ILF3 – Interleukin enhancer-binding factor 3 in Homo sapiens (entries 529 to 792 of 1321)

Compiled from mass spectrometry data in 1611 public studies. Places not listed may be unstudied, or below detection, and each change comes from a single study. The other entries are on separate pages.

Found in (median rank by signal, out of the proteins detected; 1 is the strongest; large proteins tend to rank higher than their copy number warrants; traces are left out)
- foreskin fibroblasts — rank 260 of 3000 (3 studies, 180 to 630)
- H292 cells — rank 200 of 1700 (1 study)
- SK-N-BE(2)-C cells — rank 330 of 4700 (1 study)
- NCI-H2030 cells — rank 360 of 5600 (2 studies, 210 to 520)
- SK-OV-3 cells — rank 300 of 3900 (5 studies, 140 to 500)
- aortic smooth muscle cells — rank 350 of 5300 (1 study)
- VL-17A cells — rank 380 of 6100 (1 study)
- intrahepatic cholangiocarcinoma cell lines — rank 250 of 2700 (1 study)
- naive B cells — rank 280 of 3300 (2 studies, 120 to 450)
- pleura — rank 370 of 5500 (1 study)
- monocyte-derived mature dendritic cells (Homo sapiens with Human alphaherpesvirus 2) — rank 310 of 3900 (1 study)
- SGBS preadipocytes — rank 260 of 2600 (1 study)
- HCC827 cells — rank 340 of 4500 (2 studies, 140 to 530)
- pancreatic ductal adenocarcinoma cells — rank 190 of 1400 (1 study)
- synovial membrane — rank 420 of 7000 (1 study)
- Capan-2 cells — rank 250 of 2400 (3 studies, 220 to 380)
- coronary artery endothelial cells — rank 320 of 3900 (4 studies, 89 to 600)
- CD8+ CAR-T cells — rank 410 of 6400 (1 study)
- A431 cells — rank 400 of 6200 (4 studies, 140 to 560)
- CD8+ T cell clones — rank 280 of 2800 (1 study)
- AC16 cells — rank 420 of 6500 (2 studies, 330 to 510)
- HGEK-16 gingival keratinocytes (Homo sapiens with Aggregatibacter aphrophilus with Aggregatibacter actinomycetemcomitans) — rank 300 of 3300 (1 study)
- WM-266-4 cells — rank 260 of 2500 (1 study)
- chorionic villi — rank 180 of 1100 (2 studies, 170 to 180)
- ileum — rank 310 of 3500 (1 study)
- bone marrow — rank 330 of 3800 (2 studies, 240 to 410)
- differentiated neurons — rank 300 of 3200 (1 study)
- adrenal gland — rank 420 of 6300 (3 studies, 240 to 730)
- pancreas — rank 320 of 3600 (6 studies, 170 to 1600)
- A549 cells (Homo sapiens with Severe acute respiratory syndrome coronavirus 2) — rank 340 of 4100 (4 studies, 200 to 510)
- MCF7-TR cells — rank 190 of 1300 (1 study)
- SEM cells — rank 480 of 8100 (1 study)
- HEK293T cells (Homo sapiens with Human immunodeficiency virus 2) — rank 150 of 820 (1 study)
- HLE-B3 cells — rank 370 of 4600 (1 study)
- BT12 cells — rank 260 of 2400 (1 study)
- articular chondrocytes — rank 460 of 7200 (1 study)
- colorectal tumor — rank 340 of 4000 (5 studies, 250 to 450)
- JHOC-5 cells — rank 450 of 6900 (2 studies, 280 to 620)
- HFF-1 cells — rank 380 of 4700 (4 studies, 100 to 520)
- epithelium overlying fibroblastic foci — rank 280 of 2500 (1 study)
- small airway — rank 290 of 2600 (1 study)
- pancreatic tumor — rank 410 of 5100 (4 studies, 340 to 590)
- BEAS-2B cells — rank 290 of 2500 (3 studies, 150 to 440)
- ES-2 cells — rank 400 of 4800 (1 study)
- Caki-1 cells — rank 270 of 2200 (3 studies, 180 to 690)
- epidermis of skin equivalent — rank 350 of 3700 (1 study)
- glioblastoma — rank 350 of 3600 (7 studies, 54 to 760)
- pancreatic islets — rank 400 of 4700 (3 studies, 220 to 520)
- C3A cells — rank 340 of 3400 (1 study)
- monocytes — rank 320 of 2900 (4 studies, 200 to 650)
- Tig120 fibroblasts — rank 340 of 3500 (1 study)
- myoblasts (Homo sapiens with Zika virus) — rank 340 of 3300 (1 study)
- 786-O cells — rank 260 of 1900 (2 studies, 240 to 280)
- T47D cells — rank 400 of 4300 (8 studies, middle half 340 to 430)
- MCF10A cells — rank 350 of 3400 (11 studies, middle half 240 to 410)
- LN-18 cells — rank 290 of 2300 (1 study)
- decidua — rank 260 of 1900 (1 study)
- triple-negative breast cancer cells — rank 290 of 2300 (1 study)
- nasal mucosa — rank 300 of 2400 (2 studies, 200 to 400)
- metastatic pancreatic ductal adenocarcinoma tumor — rank 510 of 7000 (1 study)
- SCC61 cells — rank 360 of 3300 (1 study)
- C-33 A cells — rank 230 of 1400 (1 study)
- OE33 cells — rank 420 of 4600 (2 studies, 240 to 590)
- OSU-CLL cells — rank 180 of 840 (1 study)
- gingival fibroblasts (Homo sapiens with Human alphaherpesvirus 1) — rank 450 of 5200 (1 study)
- SK-BR-3 cells — rank 470 of 5600 (3 studies, 320 to 570)
- mammary xenograft tumor (Homo sapiens with Mus musculus) — rank 560 of 8100 (1 study)
- cardiac fibroblasts — rank 350 of 3200 (2 studies, 280 to 430)
- monocytes (Homo sapiens with Zika virus) — rank 340 of 2800 (1 study)
- melanoma tumor — rank 330 of 2700 (1 study)
- head and neck squamous cell carcinoma tumor — rank 610 of 9200 (1 study)
- CD8+ T cells — rank 310 of 2400 (4 studies, 160 to 400)
- Hs 766T cells — rank 310 of 2400 (2 studies, 270 to 360)
- CFPAC-1 cells — rank 300 of 2200 (2 studies, 230 to 360)
- colon mucosa — rank 390 of 3700 (4 studies, 280 to 550)
- H1944 cells — rank 330 of 2700 (1 study)
- K029A cells — rank 530 of 6600 (1 study)
- lung — rank 360 of 3100 (11 studies, middle half 290 to 620)
- CHP-212 cells — rank 280 of 1900 (1 study)
- thyroid gland — rank 410 of 4000 (3 studies, 340 to 470)
- T24 cells — rank 430 of 4400 (4 studies, 240 to 3900)
- iPSC-derived microglia — rank 450 of 4800 (4 studies, 180 to 810)
- iris — rank 340 of 2800 (1 study)
- LX-2 cells — rank 560 of 7300 (2 studies, 420 to 710)
- paraganglioma — rank 390 of 3500 (1 study)
- skin fibroblasts — rank 400 of 3800 (9 studies, middle half 230 to 530)
- melanoma — rank 570 of 7300 (3 studies, 220 to 620)
- BT-20 cells — rank 520 of 6000 (2 studies, 140 to 890)
- anterior lens capsule — rank 490 of 5500 (1 study)
- placental villi (Homo sapiens with Zika virus) — rank 380 of 3200 (1 study)
- pancreatic cancer cell lines — rank 400 of 3500 (1 study)
- dermal fibroblasts — rank 490 of 5300 (10 studies, middle half 420 to 630)
- MSTO-211H spheroids — rank 130 of 360 (1 study)
- upper respiratory tract swabs (Homo sapiens with Severe acute respiratory syndrome coronavirus 2) — rank 240 of 1200 (1 study)
- AML blasts — rank 520 of 5800 (2 studies, 110 to 920)
- premotor cortex — rank 410 of 3700 (1 study)
- glomerulus — rank 290 of 1800 (4 studies, 230 to 820)
- dental pulp stem cells — rank 450 of 4400 (1 study)
- colon — rank 450 of 4400 (7 studies, 250 to 1100)
- neutrophils — rank 370 of 2900 (5 studies, 160 to 750)
- 3D bone model — rank 400 of 3300 (1 study)
- IMR-90 cells — rank 600 of 7500 (1 study)
- pancreatic stellate cells — rank 360 of 2600 (2 studies, 120 to 600)
- teratoma — rank 410 of 3400 (1 study)
- myoblasts — rank 360 of 2700 (2 studies, 360 to 370)
- limbal epithelial stem cells — rank 450 of 4100 (1 study)
- brown adipocytes — rank 390 of 3100 (1 study)
- exocrine pancreas parenchyma — rank 350 of 2500 (1 study)
- meningioma — rank 290 of 1600 (2 studies, 230 to 340)
- pancreatic β-like cell spheroids — rank 350 of 2400 (1 study)
- microglia — rank 610 of 7200 (1 study)
- H4 neuroglioma cells — rank 420 of 3500 (1 study)
- HK-2 cells — rank 490 of 4600 (2 studies, 210 to 770)
- imBMEP-A cells — rank 430 of 3500 (1 study)
- SiHa cells — rank 280 of 1400 (1 study)
- KURAMOCHI cells — rank 530 of 5100 (1 study)
- pheochromocytoma cells — rank 440 of 3600 (1 study)
- blastocyst — rank 560 of 5800 (1 study)
- prostate — rank 370 of 2500 (4 studies, 240 to 590)
- intestinal epithelial cell monolayers — rank 550 of 5500 (1 study)
- hematopoietic stem cells — rank 440 of 3500 (1 study)
- podocytes — rank 370 of 2400 (1 study)
- embryo — rank 260 of 1200 (1 study)
- tonsil — rank 450 of 3600 (2 studies, 220 to 690)
- amniotic fluid cells — rank 320 of 1800 (3 studies, 260 to 1100)
- MDA-MB-436 cells — rank 310 of 1600 (1 study)
- KGN cells — rank 490 of 4100 (3 studies, 140 to 570)
- cytotrophoblast progenitor cells — rank 410 of 2900 (1 study)
- mitral valve — rank 420 of 3000 (1 study)
- jejunal enteroids — rank 630 of 6700 (1 study)
- placental villi — rank 440 of 3200 (1 study)
- iPSC-derived neural stem cells (Homo sapiens with Dengue virus) — rank 300 of 1500 (1 study)
- transplanted colon organoids — rank 530 of 4700 (1 study)
- kidney cortex — rank 430 of 3100 (3 studies, 240 to 650)
- skin — rank 420 of 2900 (13 studies, middle half 380 to 490)
- synovial fibroblasts — rank 500 of 4100 (2 studies, 270 to 720)
- pancreatic ductal adenocarcinoma xenograft (Homo sapiens with Mus musculus) — rank 410 of 2800 (1 study)
- cardiac organoids — rank 550 of 5000 (2 studies, 340 to 760)
- ovary — rank 470 of 3600 (2 studies, 270 to 680)
- myotubes — rank 400 of 2500 (3 studies, 170 to 440)
- uterine fluid — rank 390 of 2400 (1 study)
- oral squamous cell carcinoma — rank 540 of 4600 (1 study)
- gingival epithelial cells — rank 270 of 1100 (1 study)
- iPSC-derived neural stem cells (Homo sapiens with Zika virus) — rank 310 of 1500 (1 study)
- intestinal organoid monolayers (Homo sapiens with microbial community) — rank 640 of 6300 (1 study)
- iPSC-derived midbrain dopaminergic neurons — rank 670 of 6800 (2 studies, 650 to 690)
- lung adenocarcinoma — rank 570 of 4800 (2 studies, 480 to 660)
- HFF-1 cells (Homo sapiens with Monkeypox virus) — rank 450 of 3000 (1 study)
- bone marrow mesenchymal progenitor cells — rank 480 of 3500 (1 study)
- SK-HEP-1 cells — rank 500 of 3600 (1 study)
- metastatic tumor — rank 380 of 2100 (1 study)
- CaOV3 cells — rank 590 of 5000 (1 study)
- iPSC-derived neural stem cells — rank 320 of 1500 (1 study)
- LN-229 cells — rank 370 of 2000 (2 studies, 180 to 560)
- vertebra — rank 640 of 5700 (1 study)
- B cells — rank 460 of 2900 (3 studies, 83 to 1000)
- colon submucosa/wall — rank 470 of 3000 (1 study)
- MRC-5 cells — rank 420 of 2400 (2 studies, 250 to 590)
- retina — rank 550 of 4100 (2 studies, 220 to 890)
- epidermis — rank 390 of 2100 (4 studies, 210 to 570)
- NIH:OVCAR-3 cells — rank 610 of 4900 (1 study)
- pancreatic tumor stroma — rank 380 of 1900 (1 study)
- cerebellum — rank 530 of 3700 (5 studies, 250 to 1000)
- glomeruli — rank 550 of 4000 (2 studies, 240 to 860)
- pelvis — rank 650 of 5400 (1 study)
- testicular peritubular cells — rank 300 of 1200 (1 study)
- macrophages — rank 540 of 3600 (2 studies, 420 to 650)
- monocyte-derived macrophages — rank 560 of 3900 (10 studies, middle half 320 to 710)
- adipose-derived stem cells — rank 500 of 3100 (1 study)
- liver spheroids — rank 700 of 5900 (1 study)
- breast — rank 590 of 4200 (4 studies, 180 to 710)
- iPSC-derived macrophages — rank 610 of 4500 (4 studies, 290 to 970)
- OCI cells — rank 490 of 2900 (1 study)
- thoracic aorta — rank 770 of 6800 (1 study)
- exocrine pancreas — rank 710 of 5800 (2 studies, 660 to 760)
- CD4+ CAR-T cells — rank 670 of 5100 (1 study)
- organotypic epidermis — rank 770 of 6700 (1 study)
- fibroblastic foci — rank 420 of 2000 (2 studies, 400 to 430)
- HCT-15 cells — rank 740 of 5900 (2 studies, 280 to 1200)
- oral squamous cell carcinoma tissue — rank 400 of 1700 (1 study)
- ileal surface epithelium — rank 320 of 1100 (1 study)
- epidermal keratinocytes — rank 530 of 2900 (3 studies, 150 to 560)
- stratum corneum — rank 580 of 3500 (1 study)
- skin organoid epidermis — rank 820 of 7100 (1 study)
- hTERT-BJ-5ta fibroblasts — rank 470 of 2300 (1 study)
- ascending colon — rank 480 of 2300 (1 study)
- right atrium — rank 730 of 5200 (2 studies, 580 to 880)
- brain — rank 670 of 4500 (4 studies, 320 to 1200)
- cardiac microtissue — rank 580 of 3300 (1 study)
- blood neutrophils — rank 600 of 3500 (10 studies, middle half 490 to 780)
- kidney — rank 540 of 2700 (10 studies, middle half 350 to 740)
- OCI-AML2 cells — rank 680 of 4400 (2 studies, 150 to 1200)
- RT-112 cells — rank 520 of 2600 (2 studies, 320 to 730)
- BJ fibroblasts — rank 520 of 2500 (1 study)
- dermis — rank 500 of 2300 (3 studies, 160 to 730)
- kidney tubules — rank 740 of 5000 (1 study)
- lymph node — rank 470 of 2000 (1 study)
- OE19 cells — rank 600 of 3200 (1 study)
- medial ganglionic eminence — rank 290 of 760 (1 study)
- intracellular in epithelial cells (Pseudomonas aeruginosa with Homo sapiens) — rank 690 of 4200 (1 study)
- skeletal muscle organoids — rank 320 of 920 (1 study)
- hippocampus — rank 690 of 4200 (3 studies, 640 to 1100)
- cerebral cortex — rank 730 of 4600 (6 studies, 340 to 1700)
- blood serum — rank 390 of 1300 (1 study)
- maternal-fetal contact region — rank 380 of 1200 (1 study)
- MNT-1 cells — rank 820 of 5800 (2 studies, 380 to 1300)
- Huh7 cells (Homo sapiens with Dengue virus) — rank 470 of 1800 (1 study)
- lung alveoli — rank 460 of 1700 (1 study)
- bile duct — rank 590 of 2800 (2 studies, 510 to 660)
- bone marrow stromal stem cells — rank 680 of 3700 (1 study)
- prefrontal cortex — rank 450 of 1600 (3 studies, 300 to 1000)
- cerebellar cortex — rank 380 of 1100 (2 studies, 340 to 420)
- inner foreskin — rank 280 of 580 (1 study)
- choroid plexus organoids — rank 910 of 6300 (1 study)
- outer foreskin — rank 280 of 600 (1 study)
- colorectal adenoma — rank 820 of 5200 (2 studies, 580 to 1100)
- placenta — rank 460 of 1600 (3 studies, 130 to 510)
- rectal cancer — rank 720 of 4000 (1 study)
- esophagus — rank 610 of 2800 (6 studies, 150 to 820)
- olfactory mucosa — rank 670 of 3300 (1 study)
- lung microvascular endothelial cells — rank 780 of 4600 (1 study)
- dorsolateral prefrontal cortex — rank 620 of 2800 (1 study)
- muscle-tendon tissue — rank 630 of 3000 (1 study)
- HCC38 cells — rank 360 of 960 (1 study)
- QH cells — rank 700 of 3500 (1 study)
- Huh7 cells (Homo sapiens with Zika virus) — rank 500 of 1800 (1 study)
- high-grade glioma — rank 700 of 3500 (2 studies, 460 to 930)
- frontal cortex — rank 720 of 3700 (5 studies, 400 to 1400)
- menstrual blood-derived mesenchymal stem cells — rank 420 of 1300 (1 study)
- HFF cells infected with parasites (Toxoplasma gondii with Homo sapiens) — rank 760 of 4000 (1 study)
- tubulointerstitium — rank 430 of 1300 (1 study)
- PANC-1 and stellate cell co-culture — rank 560 of 2200 (1 study)
- cultured adipocytes — rank 930 of 6000 (1 study)
- breast lobules — rank 360 of 900 (1 study)
- circulating osteoprogenitor cells — rank 660 of 2900 (1 study)
- hepatic progenitor cells — rank 720 of 3400 (1 study)
- endometrial stromal cells — rank 440 of 1300 (1 study)
- jejunal enterocytes — rank 980 of 6200 (1 study)
- 3D intestinal model — rank 410 of 1100 (1 study)
- jejunal mucosa — rank 1000 of 6400 (1 study)
- adipocytes — rank 780 of 3700 (2 studies, 240 to 1300)
- pelvis bone marrow — rank 950 of 5500 (1 study)
- distal colon — rank 510 of 1600 (1 study)
- lateral ganglionic eminence — rank 360 of 770 (1 study)
- mature scar — rank 490 of 1400 (1 study)
- skeletal muscle fibers — rank 650 of 2400 (2 studies, 180 to 1100)
- left atrial appendage — rank 610 of 2200 (1 study)
- neural retina — rank 380 of 810 (1 study)
- perirhinal cortex — rank 930 of 4900 (1 study)
- striatum — rank 380 of 840 (1 study)
- liver — rank 910 of 4700 (21 studies, middle half 680 to 1100)
- tumor interstitial fluid — rank 630 of 2200 (1 study)
- gastric tumor tissue immune cells — rank 540 of 1600 (1 study)
- leukocytes — rank 400 of 880 (1 study)
- visceral adipose tissue — rank 640 of 2300 (3 studies, 500 to 800)
- endometrial organoids — rank 440 of 1100 (1 study)
- 3D intestinal model (Homo sapiens with Entamoeba histolytica) — rank 470 of 1200 (1 study)
- olfactory bulb — rank 750 of 3000 (2 studies, 620 to 880)
- sonicate fluid — rank 710 of 2700 (1 study)
- urinary bladder — rank 750 of 3100 (2 studies, 730 to 780)
- MDA-MB-415 cells — rank 870 of 4000 (1 study)
- skull bone marrow — rank 910 of 4300 (1 study)
- left atrium — rank 1000 of 5300 (1 study)
- primary hepatocytes — rank 1000 of 5400 (2 studies, 870 to 1200)